# PCMP-H33, Pentatricopeptide repeat-containing protein At2g29760, chloroplastic, Arabidopsis thaliana

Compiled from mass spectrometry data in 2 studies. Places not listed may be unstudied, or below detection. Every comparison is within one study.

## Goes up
Arabidopsis thaliana plants | carbon starvation vs control with carbon, in atg5 knockout | 1.7× (n=4)

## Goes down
Arabidopsis thaliana plants | nitrogen starvation vs control with nitrogen, in atg5 knockout | 9.4× (n=4)
Arabidopsis thaliana plants | nitrogen starvation vs control with nitrogen, in atg7 knockout | quantified only in atg7 control (n=4)
Arabidopsis thaliana plants | nitrogen starvation vs control with nitrogen, in atg8 nine-gene mutant | 3.9× (n=4)

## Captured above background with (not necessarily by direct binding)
oligo(dT) RNA interactome capture pull-downs from leaves of mature Arabidopsis thaliana Col-0 plants | UV crosslinked vs non-crosslinked oligo(dT) capture | quantified only in UV crosslinked (n=4)